IGHG3 (Immunoglobulin heavy constant gamma 3), Homo sapiens [P01860] (entries 1 to 164 of 328)

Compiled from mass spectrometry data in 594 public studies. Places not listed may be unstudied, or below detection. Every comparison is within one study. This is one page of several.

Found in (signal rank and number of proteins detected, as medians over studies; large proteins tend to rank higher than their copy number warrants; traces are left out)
thoracic aorta; rank 5 of 6800 (1 study)
uterine fluid; rank 7 of 2400 (1 study)
femoral artery; rank 19 of 3600 (1 study)
aortic valve; rank 22 of 3800 (1 study)
ovary; rank 17 of 2300 (1 study)
anus; rank 22 of 2600 (1 study)
blood plasma (Homo sapiens with Severe acute respiratory syndrome coronavirus 2); rank 8 of 290 (1 study)
amniotic fluid; rank 21 of 1700 (2 studies, 12 to 30)
abdominal aorta; rank 13 of 600 (1 study)
gastric tumor stroma; rank 21 of 1500 (1 study)
seminal vesicle; rank 24 of 1800 (1 study)
dermal interstitial fluid; rank 21 of 1300 (1 study)
aqueous humor; rank 22 of 700 (7 studies, 12 to 220)
tumor; rank 73 of 6200 (1 study)
mural thrombus; rank 39 of 1700 (1 study)
synovial fluid; rank 17 of 310 (3 studies, 11 to 28)
right atrium; rank 70 of 5200 (1 study)
appendix; rank 45 of 2000 (1 study)
intervertebral disc (Homo sapiens with Mycobacterium tuberculosis); rank 39 of 1400 (1 study)
drain fluid; rank 42 of 1500 (1 study)
surgical drain fluid; rank 46 of 1700 (1 study)
gastric tumor tissue immune cells; rank 46 of 1600 (1 study)
cord blood plasma; rank 14 of 150 (1 study)
nasal secretions; rank 44 of 1400 (1 study)
thyroid; rank 52 of 1900 (3 studies, 38 to 140)
anterior lens capsule; rank 91 of 5500 (1 study)
colon submucosa/wall; rank 69 of 3000 (1 study)
adrenal gland; rank 100 of 6300 (3 studies, 53 to 4600)
breast; rank 56 of 1900 (5 studies, 9 to 600)
oral squamous cell carcinoma; rank 90 of 4600 (1 study)
Burkitt lymphoma tumor; rank 94 of 4900 (1 study)
follicular fluid; rank 34 of 590 (2 studies, 5 to 64)
tonsil; rank 90 of 3600 (2 studies, 21 to 160)
ovarian carcinoma; rank 110 of 4400 (1 study)
blood plasma; rank 29 of 320 (75 studies, middle half 14 to 42)
sural nerve; rank 50 of 920 (1 study)
gastric tumor tissue; rank 66 of 1500 (1 study)
cerebrospinal fluid; rank 48 of 720 (33 studies, middle half 30 to 88)
head and neck squamous cell carcinoma tumor; rank 170 of 9200 (1 study)
kidney tubules; rank 130 of 5000 (1 study)
gingival crevicular fluid; rank 56 of 880 (1 study)
thrombus; rank 81 of 1800 (2 studies, 62 to 100)
paraganglioma; rank 120 of 3500 (1 study)
lung; rank 100 of 2600 (8 studies, middle half 87 to 150)
carotid artery; rank 70 of 1200 (2 studies, 33 to 110)
articular cartilage; rank 120 of 3800 (2 studies, 120 to 130)
high-grade glioma; rank 120 of 3500 (2 studies, 76 to 160)
ovarian tumor; rank 180 of 7300 (3 studies, 58 to 360)
olfactory mucosa; rank 120 of 3300 (1 study)
sonicate fluid; rank 90 of 1900 (2 studies, 35 to 140)
lymph node; rank 93 of 2000 (1 study)
intervertebral disc; rank 58 of 750 (2 studies, 38 to 78)
tear fluid; rank 110 of 2400 (7 studies, 41 to 700)
bronchoalveolar lavage fluid; rank 96 of 1900 (4 studies, 3 to 810)
blood serum; rank 38 of 270 (36 studies, middle half 20 to 60)
coronary artery; rank 70 of 880 (1 study)
epithelium overlying fibroblastic foci; rank 120 of 2500 (1 study)
cerebrospinal fluid (Homo sapiens with Streptococcus pneumoniae); rank 31 of 160 (1 study)
blood; rank 75 of 950 (3 studies, 17 to 520)
prostate; rank 98 of 1600 (4 studies, 36 to 220)
fibroblastic foci; rank 130 of 2700 (1 study)
pancreatic tumor; rank 130 of 2600 (3 studies, 100 to 780)
endometrium; rank 160 of 4000 (1 study)
left atrial appendage; rank 120 of 2200 (1 study)
metastatic tumor; rank 120 of 2100 (1 study)
pancreatic neuroendocrine neoplasm; rank 220 of 7000 (1 study)
wound fluid; rank 77 of 750 (1 study)
tumor interstitial fluid; rank 110 of 1400 (2 studies, 49 to 160)
vitreous humor; rank 68 of 560 (3 studies, 16 to 160)
bile; rank 130 of 2000 (2 studies, 110 to 150)
ocular surface; rank 120 of 1600 (1 study)
saliva (microbial community with Homo sapiens); rank 100 of 1100 (1 study)
pancreatic tumor stroma; rank 140 of 1900 (1 study)
honeycomb cyst airway; rank 190 of 3500 (1 study)
visceral adipose tissue; rank 160 of 2400 (2 studies, 120 to 200)
oral squamous cell carcinoma tissue; rank 140 of 1700 (1 study)
platelet-rich fibrin; rank 46 of 180 (1 study)
cervix; rank 76 of 460 (1 study)
lymph; rank 58 of 250 (1 study)
upper respiratory tract swabs (Homo sapiens with Severe acute respiratory syndrome coronavirus 2); rank 130 of 1200 (1 study)
pancreatic stroma; rank 280 of 5300 (1 study)
seroma fluid; rank 55 of 210 (1 study)
infected red blood cells (Plasmodium falciparum with Homo sapiens); rank 170 of 1900 (1 study)
lymph node perfusate; rank 150 of 1500 (1 study)
tear fluid and conjunctival cells; rank 130 of 1100 (1 study)
peritoneum; rank 73 of 320 (1 study)
left ventricle myocardium; rank 220 of 2700 (1 study)
skin; rank 230 of 2900 (13 studies, middle half 110 to 400)
carotid atherosclerotic plaque; rank 280 of 4400 (1 study)
sweat; rank 130 of 920 (2 studies)
lung tumor; rank 300 of 4700 (5 studies, 98 to 540)
dental plaque (microbial community with Homo sapiens); rank 220 of 2500 (1 study)
saliva; rank 120 of 640 (14 studies, middle half 88 to 210)
sputum; rank 180 of 1400 (4 studies, 33 to 360)
craniopharyngioma; rank 290 of 3600 (1 study)
right ventricle myocardium; rank 250 of 2600 (1 study)
urine; rank 140 of 730 (15 studies, middle half 76 to 210)
bone marrow plasma cells; rank 360 of 4900 (2 studies, 16 to 710)
placenta; rank 240 of 2100 (2 studies, 28 to 440)
urinary bladder; rank 290 of 3100 (2 studies, 20 to 560)
right atrial appendage; rank 330 of 3900 (1 study)
distal colon; rank 210 of 1600 (1 study)
ileum; rank 320 of 3500 (1 study)
breast milk; rank 120 of 460 (1 study)
trigeminal ganglion; rank 280 of 2300 (1 study)
mammary gland; rank 180 of 950 (1 study)
muscle-tendon tissue; rank 320 of 3000 (1 study)
naive T cells; rank 440 of 5400 (1 study)
glomeruli; rank 240 of 1600 (3 studies, 56 to 260)
infrarenal aorta; rank 290 of 2300 (1 study)
proximal colon; rank 240 of 1600 (1 study)
mitral valve; rank 330 of 3000 (1 study)
lung adenocarcinoma; rank 440 of 4800 (2 studies, 390 to 480)
thyroid gland; rank 400 of 4000 (3 studies, 210 to 1600)
alveoli; rank 250 of 1400 (1 study)
liver metastasis; rank 560 of 7000 (1 study)
colorectal tumor; rank 430 of 4000 (5 studies, 250 to 2400)
pleura; rank 510 of 5500 (1 study)
interventricular septum; rank 510 of 5400 (1 study)
intestine; rank 320 of 2200 (1 study)
decidua; rank 310 of 1900 (1 study)
ascending colon; rank 340 of 2300 (1 study)
colon; rank 420 of 3500 (8 studies, middle half 350 to 780)
glomerulus; rank 290 of 1400 (5 studies, 100 to 460)
colon mucosa; rank 430 of 3300 (3 studies, 380 to 540)
skull bone marrow; rank 500 of 4300 (1 study)
synovial membrane; rank 630 of 7000 (1 study)
skull; rank 510 of 4200 (2 studies, 260 to 750)
nasal mucosa; rank 390 of 2400 (2 studies, 140 to 640)
medulla oblongata; rank 440 of 2900 (1 study)
gingiva; rank 310 of 1400 (1 study)
exhaled breath condensate; rank 140 of 270 (1 study)
lens; rank 260 of 980 (1 study)
semen; rank 300 of 1300 (2 studies, 220 to 380)
kidney tubulointerstitium; rank 720 of 6800 (1 study)
pancreatic tumor epithelium; rank 500 of 3200 (1 study)
meninges; rank 470 of 2800 (2 studies)
pelvis; rank 660 of 5400 (1 study)
outer annulus fibrosus; rank 360 of 1500 (1 study)
occipital artery; rank 600 of 4200 (1 study)
dental pulp; rank 270 of 870 (1 study)
temporal artery; rank 600 of 4200 (1 study)
soleus muscle; rank 710 of 5800 (1 study)
kidney; rank 530 of 3100 (8 studies, middle half 340 to 1200)
exhaled breath condensate (Homo sapiens with Mycobacterium tuberculosis); rank 150 of 240 (1 study)
breast tumor; rank 530 of 2900 (5 studies, 92 to 810)
lung airway cells; rank 380 of 1500 (1 study)
heart; rank 520 of 2800 (5 studies, 170 to 1900)
terminal ileum; rank 390 of 1500 (1 study)
left ventricle; rank 760 of 5300 (4 studies, 290 to 1300)
vertebra; rank 800 of 5700 (1 study)
amnion; rank 520 of 2100 (1 study)
occipital cortex; rank 730 of 3800 (1 study)
memory T cells; rank 900 of 5500 (1 study)
temporal lobe; rank 760 of 3800 (1 study)
melanoma; rank 980 of 6100 (2 studies, 320 to 1600)
brain; rank 790 of 3800 (3 studies, 640 to 1500)
dermis; rank 370 of 810 (1 study)
exocrine pancreas parenchyma; rank 1000 of 5900 (1 study)
glioblastoma; rank 570 of 1800 (3 studies, 170 to 830)
type 2 skeletal muscle fibers; rank 590 of 1900 (1 study)
blood neutrophils; rank 750 of 2900 (6 studies, 61 to 2400)
metastatic pancreatic ductal adenocarcinoma tumor; rank 1200 of 7000 (1 study)
liver; rank 950 of 4700 (18 studies, middle half 740 to 1300)